# SAP domain-containing protein (LOC112530285) in Gallus gallus [A0A3Q2UCQ1]

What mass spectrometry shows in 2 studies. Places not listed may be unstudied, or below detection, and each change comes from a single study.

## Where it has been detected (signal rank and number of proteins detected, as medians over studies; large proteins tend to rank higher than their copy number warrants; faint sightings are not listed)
chondrogenic micromass culture	no. 1100 of 5900 (1 study)

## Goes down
day 15 vs day 1 of chondrogenic culture — chondrogenic micromass cultures from chicken embryonic limb bud chondroprogenitor cells — 4× (n=3)
day 6 vs day 1 of chondrogenic culture — chondrogenic micromass cultures from chicken embryonic limb bud chondroprogenitor cells — 8.2× (n=3)

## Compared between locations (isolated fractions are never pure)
migrasomes (collagen) vs cell body — Gallus gallus embryo cells — 3× lower (n=3)
migrasomes (trypsin) vs cell body — Gallus gallus embryo cells — 2.3× lower (n=2)